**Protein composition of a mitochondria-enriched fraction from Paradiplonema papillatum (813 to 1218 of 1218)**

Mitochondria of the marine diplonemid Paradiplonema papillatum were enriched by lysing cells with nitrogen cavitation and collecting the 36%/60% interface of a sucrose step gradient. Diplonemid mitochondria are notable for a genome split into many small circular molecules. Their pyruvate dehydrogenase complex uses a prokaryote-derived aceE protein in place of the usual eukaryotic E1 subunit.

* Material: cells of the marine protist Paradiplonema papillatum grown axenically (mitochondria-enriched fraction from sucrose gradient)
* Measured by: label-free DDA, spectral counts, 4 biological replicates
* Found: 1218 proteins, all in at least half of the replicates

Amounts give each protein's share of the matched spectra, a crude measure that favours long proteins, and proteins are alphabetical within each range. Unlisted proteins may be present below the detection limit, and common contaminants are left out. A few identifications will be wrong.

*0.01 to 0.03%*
gene or accession	description
DIPPA_00043.mRNA.1	Probable secretory pathway GDP dissociation inhibitor 1
DIPPA_00204.mRNA.1	
DIPPA_00405.mRNA.1	
DIPPA_00719.mRNA.1	hypothetical protein
DIPPA_00826.mRNA.1	Protein white
DIPPA_01025.mRNA.1	Trans-aconitate 2-methyltransferase
DIPPA_01069.mRNA.1	hypothetical protein
DIPPA_01135.mRNA.1	Carbon catabolite repressor protein 4 homolog 2
DIPPA_01164.mRNA.1	hypothetical protein
DIPPA_01194.mRNA.1	Prolyl endopeptidase
DIPPA_01285.mRNA.1	hypothetical protein
DIPPA_01450.mRNA.1	hypothetical protein SPRG_19422
DIPPA_01466.mRNA.1	L-aspartate oxidase 1
DIPPA_01785.mRNA.1	hypothetical protein
DIPPA_01907.mRNA.1	
DIPPA_01973.mRNA.1	Na(+)/H(+) antiporter NhaA 2
DIPPA_02327.mRNA.1	hypothetical protein
DIPPA_02537.mRNA.1	
DIPPA_02938.mRNA.1	hypothetical protein
DIPPA_03299.mRNA.1	
DIPPA_03308.mRNA.1	
DIPPA_03340.mRNA.1	NADH-cytochrome b5 reductase 2
DIPPA_03959.mRNA.1	Uncharacterized protein
DIPPA_04069.mRNA.1	
DIPPA_04562.mRNA.1	Uncharacterized protein
DIPPA_04756.mRNA.1	
DIPPA_04811.mRNA.1	hypothetical protein
DIPPA_04907.mRNA.1	ABC transporter E family member 2
DIPPA_05065.mRNA.1	
DIPPA_05079.mRNA.1	Enoyl-CoA hydratase/isomerase family putative
DIPPA_05132.mRNA.1	hypothetical protein
DIPPA_05208.mRNA.1	Dihydroxy-acid dehydratase
DIPPA_05331.mRNA.1	ABC transporter D family member 2
DIPPA_05336.mRNA.1	hypothetical protein
DIPPA_05594.mRNA.1	
DIPPA_05613.mRNA.1	hypothetical protein
DIPPA_05630.mRNA.1	Fumarylacetoacetase
DIPPA_05709.mRNA.1	hypothetical protein
DIPPA_05719.mRNA.1	hypothetical protein
DIPPA_05801.mRNA.1	
DIPPA_05927.mRNA.1	Protein disulfide-isomerase-like protein EhSep2
DIPPA_06182.mRNA.1	Pectin acetylesterase 9
DIPPA_06635.mRNA.1	
DIPPA_07044.mRNA.1	
DIPPA_07351.mRNA.1	H/ACA ribonucleoprotein complex subunit 2
DIPPA_07808.mRNA.1	40S ribosomal protein SA
DIPPA_07823.mRNA.1	60S ribosomal protein L17
DIPPA_07851.mRNA.1	
DIPPA_08526.mRNA.1	Prolyl carboxy peptidase like protein 5
DIPPA_08542.mRNA.1	Hypoxanthine-guanine phosphoribosyltransferase
DIPPA_08583.mRNA.1	hypothetical protein
DIPPA_08729.mRNA.1	UPF0394 membrane protein PD_1893
DIPPA_08879.mRNA.1	hypothetical protein
DIPPA_08919.mRNA.1	Thioredoxin domain-containing protein
DIPPA_09194.mRNA.1	
DIPPA_09209.mRNA.1	hypothetical protein
DIPPA_09584.mRNA.1	Chaperone protein ClpB1
DIPPA_09663.mRNA.1	60S ribosomal protein L34
DIPPA_09827.mRNA.1	hypothetical protein conserved
DIPPA_09828.mRNA.1	
DIPPA_09980.mRNA.1	
DIPPA_10005.mRNA.1	hypothetical protein
DIPPA_10130.mRNA.1	Kinesin-like protein unc-104
DIPPA_10221.mRNA.1	hypothetical protein
DIPPA_10413.mRNA.1	
DIPPA_10453.mRNA.1	Kynurenine--oxoglutarate transaminase
DIPPA_10592.mRNA.1	
DIPPA_11576.mRNA.1	hypothetical protein
DIPPA_11993.mRNA.1	hypothetical protein conserved
DIPPA_12835.mRNA.1	Reticulocyte-binding protein 2 homolog a
DIPPA_13123.mRNA.1	
DIPPA_13244.mRNA.1	hypothetical protein
DIPPA_13413.mRNA.1	hypothetical protein
DIPPA_13484.mRNA.1	Leucine aminopeptidase A
DIPPA_13491.mRNA.1	
DIPPA_13492.mRNA.1	Peptidyl-prolyl cis-trans isomerase
DIPPA_13594.mRNA.1	Probable alpha-mannosidase At5g66150
DIPPA_13603.mRNA.1	60S ribosomal protein L35-3
DIPPA_13847.mRNA.1	hypothetical protein Tco025E_06848
DIPPA_13854.mRNA.1	
DIPPA_13995.mRNA.1	argonaute-like protein 1
DIPPA_14327.mRNA.1	(3S)-malyl-CoA thioesterase
DIPPA_14331.mRNA.1	hypothetical protein
DIPPA_14469.mRNA.1	hypothetical protein
DIPPA_14508.mRNA.1	Selenoprotein M
DIPPA_14938.mRNA.1	Glucosamine-6-phosphate deaminase
DIPPA_14995.mRNA.1	
DIPPA_15033.mRNA.1	GMP synthase
DIPPA_15187.mRNA.1	Cathepsin D
DIPPA_15650.mRNA.1	
DIPPA_15797.mRNA.1	SURF1-like protein
DIPPA_15970.mRNA.1	Mitochondrial import inner membrane translocase subunit TIM17-2
DIPPA_16038.mRNA.1	Guanosine nucleotide diphosphate dissociation inhibitor 2
DIPPA_16081.mRNA.1	
DIPPA_16189.mRNA.1	5-aminolevulinate synthase
DIPPA_16195.mRNA.1	hypothetical protein
DIPPA_16317.mRNA.1	Proteinase R
DIPPA_16422.mRNA.1	
DIPPA_17047.mRNA.1	hypothetical protein TM35_000312300
DIPPA_17333.mRNA.1	Sphingosine-1-phosphate lyase
DIPPA_17508.mRNA.1	
DIPPA_17671.mRNA.1	hypothetical protein TM35_000312300
DIPPA_18104.mRNA.1	hypothetical protein conserved
DIPPA_18173.mRNA.1	hypothetical protein
DIPPA_18268.mRNA.1	
DIPPA_18272.mRNA.1	
DIPPA_18277.mRNA.1	Myosin-9
DIPPA_18293.mRNA.1	hypothetical protein
DIPPA_18418.mRNA.1	hypothetical protein conserved
DIPPA_18631.mRNA.1	
DIPPA_19270.mRNA.1	
DIPPA_19307.mRNA.1	Cold shock domain-containing protein 4
DIPPA_19473.mRNA.1	Choline O-acetyltransferase
DIPPA_19756.mRNA.1	hypothetical protein
DIPPA_19847.mRNA.1	Mannan endo-1 6-alpha-mannosidase DCW1
DIPPA_19967.mRNA.1	hypothetical protein
DIPPA_20787.mRNA.1	
DIPPA_20909.mRNA.1	Methylcrotonoyl-CoA carboxylase subunit alpha mitochondrial
DIPPA_20936.mRNA.1	hypothetical protein
DIPPA_21064.mRNA.1	V-type proton ATPase subunit D
DIPPA_21176.mRNA.1	
DIPPA_21227.mRNA.1	hypothetical protein
DIPPA_21346.mRNA.1	Purple acid phosphatase 17
DIPPA_21461.mRNA.1	conserved hypothetical protein
DIPPA_21482.mRNA.1	
DIPPA_21498.mRNA.1	40S ribosomal protein S17-3
DIPPA_21784.mRNA.1	
DIPPA_21827.mRNA.1	Mannose-P-dolichol utilization defect 1 protein homolog 1
DIPPA_22019.mRNA.1	RAN GTPase-activating protein 2
DIPPA_22316.mRNA.1	Putative monooxygenase Rv1533
DIPPA_22574.mRNA.1	Calmodulin
DIPPA_22642.mRNA.1	
DIPPA_22703.mRNA.1	Transmembrane 9 superfamily member 7
DIPPA_22952.mRNA.1	Cytochrome c oxidase copper chaperone 1
DIPPA_23040.mRNA.1	
DIPPA_23086.mRNA.1	Fructose-bisphosphate aldolase glycosomal
DIPPA_23195.mRNA.1	
DIPPA_23696.mRNA.1	Caltractin
DIPPA_24071.mRNA.1	LYR motif-containing protein 4
DIPPA_24099.mRNA.1	
DIPPA_24182.mRNA.1	hypothetical protein
DIPPA_24472.mRNA.1	60S ribosomal protein L32-A
DIPPA_24562.mRNA.1	Alkyldihydroxyacetonephosphate synthase
DIPPA_24574.mRNA.1	
DIPPA_24838.mRNA.1	40S ribosomal protein S5
DIPPA_25262.mRNA.1	hypothetical protein
DIPPA_25774.mRNA.1	Probable D-2-hydroxyglutarate dehydrogenase mitochondrial
DIPPA_25799.mRNA.1	
DIPPA_26098.mRNA.1	Pentatricopeptide repeat-containing protein At3g18110 chloroplastic
DIPPA_26281.mRNA.1	
DIPPA_26295.mRNA.1	RNA-binding protein sym-2
DIPPA_26308.mRNA.1	
DIPPA_26911.mRNA.1	Vacuolar proton translocating ATPase 100 kDa subunit
DIPPA_27155.mRNA.1	Polyadenylate-binding protein cytoplasmic and nuclear
DIPPA_27179.mRNA.1	Uncharacterized protein YcbX
DIPPA_27239.mRNA.1	Centromere/microtubule-binding protein cbf5
DIPPA_27264.mRNA.1	hypothetical protein
DIPPA_27410.mRNA.1	Uncharacterized serine carboxypeptidase K10B2.2
DIPPA_27702.mRNA.1	hypothetical protein
DIPPA_27911.mRNA.1	
DIPPA_28327.mRNA.1	hypothetical protein
DIPPA_28437.mRNA.1	Metacaspase-1
DIPPA_28445.mRNA.1	Diacylglycerol O-acyltransferase 2
DIPPA_28750.mRNA.1	hypothetical protein
DIPPA_28765.mRNA.1	
DIPPA_28875.mRNA.1	hypothetical protein
DIPPA_28918.mRNA.1	3-oxoacyl-[acyl-carrier-protein] synthase mitochondrial
DIPPA_29043.mRNA.1	hypothetical protein
DIPPA_29056.mRNA.1	L-lactate dehydrogenase
DIPPA_29233.mRNA.1	hypothetical protein
DIPPA_29385.mRNA.1	Glycerol-3-phosphate dehydrogenase SDP6 mitochondrial
DIPPA_29412.mRNA.1	
DIPPA_29862.mRNA.1	P30 adhesin
DIPPA_30227.mRNA.1	hypothetical protein
DIPPA_31567.mRNA.1	3-hydroxyisobutyryl-CoA hydrolase mitochondrial
DIPPA_31692.mRNA.1	hypothetical protein Tco025E_05939
DIPPA_32003.mRNA.1	
DIPPA_32234.mRNA.1	hypothetical protein
DIPPA_32306.mRNA.1	Extracellular signal-regulated kinase 2
DIPPA_32317.mRNA.1	H/ACA ribonucleoprotein complex subunit 1
DIPPA_32343.mRNA.1	ATP sulfurylase 1 chloroplastic
DIPPA_32362.mRNA.1	hypothetical protein
DIPPA_32619.mRNA.1	
DIPPA_32703.mRNA.1	hypothetical protein
DIPPA_33703.mRNA.1	TBC domain-containing protein C1952.17c
DIPPA_34357.mRNA.1	hypothetical protein
DIPPA_34556.mRNA.1	Peptidyl-prolyl cis-trans isomerase slr1251
DIPPA_34652.mRNA.1	Alpha-latrocrustotoxin-Lt1a
DIPPA_34850.mRNA.1	Probable NADH dehydrogenase 1 alpha subcomplex subunit 5 mitochondrial
DIPPA_34914.mRNA.1	hypothetical protein TraAM80_07134
DIPPA_34960.mRNA.1	Probable serine/threonine-protein kinase abkC
DIPPA_35003.mRNA.1	hypothetical protein conserved
DIPPA_35604.mRNA.1	Heat shock 70 kDa protein mitochondrial
DIPPA_35637.mRNA.1	Heat shock protein 70 2
DIPPA_35887.mRNA.1	Polypyrimidine tract-binding protein homolog 3
DIPPA_35906.mRNA.1	
DIPPA_35940.mRNA.1	Polyadenylate-binding protein-interacting protein 8
DIPPA_55715.mRNA.1	hypothetical protein
DIPPA_55979.mRNA.1	
DIPPA_56409.mRNA.1	Uncharacterized protein
DIPPA_56690.mRNA.1	hypothetical protein
DIPPA_61119.mRNA.1	Phosphate acetyltransferase
DIPPA_64255.mRNA.1	hypothetical protein
DIPPA_64502.mRNA.1	Putative uncharacterized protein
DIPPA_64838.mRNA.1	Uncharacterized protein
DIPPA_70078.mRNA.1	hypothetical protein
DIPPA_70154.mRNA.1	hypothetical protein
DIPPA_70198.mRNA.1	Uncharacterized protein
TR109880__c0_g2_i1__m.24932	#MITO 2 Predotar,HMMTOP #PFAM PF06682.7 DUF1183 Protein of unknown function (DUF1183) #BLASTP_UNIREF90 5e-38 7 transmembrane protein 66
TR63202__c2_g2_i3__m.10084	#MITO 1 HMMTOP #PFAM PF02171.12 Piwi Piwi domain

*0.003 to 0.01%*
id	description
DIPPA_00024.mRNA.1	
DIPPA_00076.mRNA.1	Retrotransposable element SLACS 132 kDa protein
DIPPA_00135.mRNA.1	Beta-ureidopropionase
DIPPA_00437.mRNA.1	hypothetical protein
DIPPA_00463.mRNA.1	putative kinesin
DIPPA_00473.mRNA.1	hypothetical protein
DIPPA_00730.mRNA.1	hypothetical protein
DIPPA_00737.mRNA.1	hypothetical protein DQ04_00621030
DIPPA_00907.mRNA.1	
DIPPA_01115.mRNA.1	
DIPPA_01301.mRNA.1	
DIPPA_01519.mRNA.1	
DIPPA_01739.mRNA.1	hypothetical protein
DIPPA_02437.mRNA.1	
DIPPA_02493.mRNA.2	hypothetical protein
DIPPA_02798.mRNA.1	hypothetical protein
DIPPA_02875.mRNA.1	
DIPPA_03253.mRNA.1	Peroxisomal 2 4-dienoyl-CoA reductase
DIPPA_03650.mRNA.1	
DIPPA_03702.mRNA.1	Sphingolipid C9-methyltransferase 2
DIPPA_03763.mRNA.1	Endoglucanase
DIPPA_03897.mRNA.1	3beta-hydroxysteroid-dehydrogenase/decarboxylase isoform 1
DIPPA_04288.mRNA.1	
DIPPA_04402.mRNA.1	
DIPPA_04546.mRNA.1	Staphylococcal nuclease domain-containing protein 1
DIPPA_04599.mRNA.1	Serine hydroxymethyltransferase 4
DIPPA_04617.mRNA.1	6-phosphogluconate dehydrogenase decarboxylating
DIPPA_04824.mRNA.1	
DIPPA_05136.mRNA.1	Para-nitrobenzyl esterase
DIPPA_05595.mRNA.1	Serine/threonine-protein kinase AFC2
DIPPA_05616.mRNA.1	Protein SCO1 homolog 1 mitochondrial
DIPPA_05673.mRNA.1	60S ribosomal protein L10
DIPPA_05818.mRNA.1	Acyl-coenzyme A oxidase
DIPPA_05852.mRNA.1	Short-chain-enoyl-CoA hydratase
DIPPA_05998.mRNA.1	conserved hypothetical protein
DIPPA_06178.mRNA.1	hypothetical protein
DIPPA_06191.mRNA.1	hypothetical protein Tco025E_02298
DIPPA_06228.mRNA.1	
DIPPA_06544.mRNA.1	hypothetical protein
DIPPA_06595.mRNA.1	
DIPPA_06737.mRNA.1	Ectoine dioxygenase
DIPPA_07156.mRNA.1	hypothetical protein
DIPPA_07593.mRNA.1	
DIPPA_07731.mRNA.1	Microtubule-associated protein P320
DIPPA_07754.mRNA.1	hypothetical protein
DIPPA_07782.mRNA.1	
DIPPA_07837.mRNA.1	40S ribosomal protein S10-1
DIPPA_07975.mRNA.1	conserved hypothetical protein
DIPPA_08047.mRNA.1	hypothetical protein
DIPPA_08161.mRNA.1	Kinesin-like protein KIN-1
DIPPA_08188.mRNA.1	hypothetical protein
DIPPA_08206.mRNA.1	
DIPPA_08237.mRNA.1	
DIPPA_08492.mRNA.1	Probable nitronate monooxygenase
DIPPA_08518.mRNA.1	
DIPPA_09321.mRNA.1	hypothetical protein
DIPPA_09467.mRNA.1	
DIPPA_09515.mRNA.1	Probable NADH dehydrogenase 1 alpha subcomplex subunit 12
DIPPA_10045.mRNA.1	hypothetical protein
DIPPA_10138.mRNA.1	E3 ubiquitin-protein ligase TOM1-like
DIPPA_10443.mRNA.1	Cysteine proteinase
DIPPA_10736.mRNA.1	
DIPPA_11102.mRNA.1	hypothetical protein
DIPPA_11181.mRNA.1	hypothetical protein
DIPPA_11519.mRNA.1	
DIPPA_12129.mRNA.1	glycoside hydrolase family 31 protein
DIPPA_12224.mRNA.1	Glutaminase A
DIPPA_12329.mRNA.1	hypothetical protein
DIPPA_12477.mRNA.1	hypothetical protein Tco025E_00925
DIPPA_12851.mRNA.1	hypothetical protein
DIPPA_12853.mRNA.1	60S ribosomal protein L6
DIPPA_12920.mRNA.1	Succinate-semialdehyde dehydrogenase
DIPPA_13109.mRNA.1	Non-specific phospholipase C2
DIPPA_13236.mRNA.1	
DIPPA_13399.mRNA.1	Fruit bromelain
DIPPA_13684.mRNA.1	hypothetical protein
DIPPA_13929.mRNA.1	
DIPPA_14033.mRNA.1	calmodulin-like protein containing EF hand domain partial
DIPPA_14304.mRNA.1	hypothetical protein
DIPPA_14338.mRNA.1	Probable methyltransferase At1g27930
DIPPA_14339.mRNA.1	Cold shock protein 1
DIPPA_14366.mRNA.1	Delta(3 5)-Delta(2 4)-dienoyl-CoA isomerase mitochondrial
DIPPA_14809.mRNA.1	Peptide-N4-(N-acetyl-beta-glucosaminyl)asparagine amidase A
DIPPA_15120.mRNA.1	hypothetical protein
DIPPA_15219.mRNA.1	
DIPPA_15405.mRNA.1	
DIPPA_15898.mRNA.1	Inosine-5'-monophosphate dehydrogenase
DIPPA_16127.mRNA.1	Acetyl-hydrolase
DIPPA_16301.mRNA.1	V-type proton ATPase subunit F
DIPPA_16516.mRNA.1	FK506-binding protein 2
DIPPA_16582.mRNA.1	Uncharacterized serine carboxypeptidase K10B2.2
DIPPA_16604.mRNA.1	hypothetical protein DQ04_00081290
DIPPA_16703.mRNA.1	UPF0073 inner membrane protein YqfA
DIPPA_16862.mRNA.1	Alpha-L-fucosidase 1
DIPPA_16976.mRNA.1	Glyoxalase ElbB
DIPPA_17643.mRNA.1	conserved hypothetical protein
DIPPA_18011.mRNA.1	hypothetical protein
DIPPA_18028.mRNA.1	Protein ABHD14A OS_Mus musculus GN_Abhd14a PE_1 SV_2
DIPPA_18314.mRNA.1	Putative G3BP-like protein
DIPPA_18370.mRNA.1	
DIPPA_18466.mRNA.1	flagellar protein essential for flagellar pocket biogenesis
DIPPA_18488.mRNA.1	hypothetical protein
DIPPA_19261.mRNA.1	
DIPPA_19495.mRNA.1	
DIPPA_19503.mRNA.1	
DIPPA_19509.mRNA.1	Serine palmitoyltransferase 2
DIPPA_19559.mRNA.1	Ras-related protein Rab-14
DIPPA_19560.mRNA.1	
DIPPA_19685.mRNA.1	hypothetical protein
DIPPA_19701.mRNA.1	hypothetical protein
DIPPA_19730.mRNA.1	hypothetical protein
DIPPA_20121.mRNA.1	Phosphatidyl-N-methylethanolamine N-methyltransferase
DIPPA_21105.mRNA.1	Calponin homology and LIM domain-containing protein
DIPPA_21131.mRNA.1	hypothetical protein
DIPPA_21220.mRNA.1	Proline dehydrogenase 1 mitochondrial
DIPPA_21522.mRNA.1	40S ribosomal protein S16
DIPPA_21588.mRNA.1	hypothetical protein
DIPPA_21668.mRNA.1	2-aminoethylphosphonate--pyruvate transaminase
DIPPA_21692.mRNA.1	NFU1 iron-sulfur cluster scaffold homolog mitochondrial
DIPPA_22096.mRNA.1	ADP ATP carrier protein
DIPPA_22175.mRNA.1	Mitogen-activated protein kinase kinase kinase A
DIPPA_22282.mRNA.1	
DIPPA_22352.mRNA.1	GTP-binding protein SAR1B
DIPPA_22472.mRNA.1	flagellar protein essential for flagellar pocket biogenesis
DIPPA_22497.mRNA.1	RNA-splicing ligase RtcB
DIPPA_22663.mRNA.1	ATP-dependent RNA helicase uap56
DIPPA_22829.mRNA.1	hypothetical protein
DIPPA_22834.mRNA.1	Purple acid phosphatase 18
DIPPA_23095.mRNA.1	RNA-binding protein fusilli
DIPPA_23422.mRNA.1	hypothetical protein
DIPPA_23438.mRNA.1	hypothetical protein
DIPPA_23640.mRNA.1	hypothetical protein
DIPPA_23877.mRNA.1	Probable transport protein MmpL10
DIPPA_24062.mRNA.1	hypothetical protein
DIPPA_24260.mRNA.1	Sex-lethal homolog
DIPPA_24732.mRNA.1	Calpain-type cysteine protease DEK1
DIPPA_24800.mRNA.1	Xaa-Pro dipeptidase
DIPPA_25244.mRNA.1	Protein disulfide-isomerase like 2-1
DIPPA_25332.mRNA.1	
DIPPA_25519.mRNA.1	hypothetical protein
DIPPA_25868.mRNA.1	13 kDa deflagellation-inducible protein
DIPPA_26030.mRNA.1	ABC transporter G family member 7
DIPPA_26186.mRNA.1	Tripeptidyl-peptidase sed3
DIPPA_27943.mRNA.1	hypothetical protein
DIPPA_28051.mRNA.1	LL-diaminopimelate aminotransferase
DIPPA_28182.mRNA.1	La protein homolog
DIPPA_28186.mRNA.1	hypothetical protein
DIPPA_28668.mRNA.1	Aminopeptidase
DIPPA_28807.mRNA.1	hypothetical protein
DIPPA_29315.mRNA.1	Beta-D-xylosidase 4
DIPPA_29338.mRNA.1	
DIPPA_29421.mRNA.1	Probable beta-glucosidase L
DIPPA_29579.mRNA.1	hypothetical protein
DIPPA_30108.mRNA.1	Transmembrane 9 superfamily member 7
DIPPA_30262.mRNA.1	hypothetical protein CAOG_03194
DIPPA_30268.mRNA.1	Sodium/hydrogen exchanger 7
DIPPA_30379.mRNA.1	hypothetical protein
DIPPA_30474.mRNA.1	hypothetical protein
DIPPA_30802.mRNA.1	
DIPPA_31488.mRNA.1	60S ribosomal protein L22
DIPPA_31645.mRNA.1	39S ribosomal protein L28
DIPPA_32006.mRNA.1	hypothetical protein
DIPPA_32070.mRNA.1	Tyrocidine synthase 3
DIPPA_32253.mRNA.1	hypothetical protein
DIPPA_32269.mRNA.1	hypothetical protein
DIPPA_32808.mRNA.1	Dehydrogenase/reductase SDR family protein 7-like
DIPPA_32918.mRNA.1	2-methoxy-6-polyprenyl-1 4-benzoquinol methylase mitochondrial
DIPPA_33311.mRNA.1	Replication protein A 70 kDa DNA-binding subunit C
DIPPA_33466.mRNA.1	Cytochrome P450 regulator dap1
DIPPA_33588.mRNA.1	hypothetical protein
DIPPA_33869.mRNA.1	Kinesin heavy chain
DIPPA_34173.mRNA.1	Transaldolase 1
DIPPA_34268.mRNA.1	hypothetical protein
DIPPA_34398.mRNA.1	nuclear segregation protein putative
DIPPA_34481.mRNA.1	Thiopurine S-methyltransferase
DIPPA_34509.mRNA.1	
DIPPA_34793.mRNA.1	putative NADH-ubiquinone oxidoreductase complex I subunit FT
DIPPA_34825.mRNA.1	hypothetical protein
DIPPA_34842.mRNA.1	hypothetical protein TM35_000034640
DIPPA_34874.mRNA.1	
DIPPA_35038.mRNA.1	hypothetical protein
DIPPA_35397.mRNA.1	
DIPPA_35607.mRNA.1	Fumarate reductase
DIPPA_35629.mRNA.1	hypothetical protein
DIPPA_35871.mRNA.1	hypothetical protein
DIPPA_35957.mRNA.1	hypothetical protein
DIPPA_57496.mRNA.1	hypothetical protein DQ04_05261030
DIPPA_59665.mRNA.1	Uncharacterized protein
DIPPA_70142.mRNA.1	hypothetical protein
DIPPA_70179.mRNA.1	hypothetical protein
DIPPA_70192.mRNA.1	hypothetical protein
TR121044__c0_g1_i1__m.28475	#MITO 3 Cello,TargetP,Mitoprot #PFAM PF10436.4 BCDHK_Adom3 Mitochondrial branched-chain alpha-ketoacid dehydrogenase kinase
TR131571__c0_g2_i1__m.31906	#MITO 1 HMMTOP #PFAM PF00622.23 SPRY SPRY domain #BLASTP_UNIREF90 -
TR41002__c1_g1_i1__m.5027	#MITO 4 Predotar,TargetP,Mitoprot,HMMTOP #PFAM PF11790.3 Glyco_hydro_cc Glycosyl hydrolase catalytic core
TR81665__c0_g1_i1__m.16197	#MITO 0 #PFAM 2 x PF00076.17 RRM_1 RNA recognition motif. (a.k.a. RRM, RBD, or RNP domain)
TR85168__c0_g2_i1__m.17187	#MITO 3 TargetP,Mitoprot,HMMTOP #PFAM 6 x PF00400.27 WD40 WD domain, G-beta repeat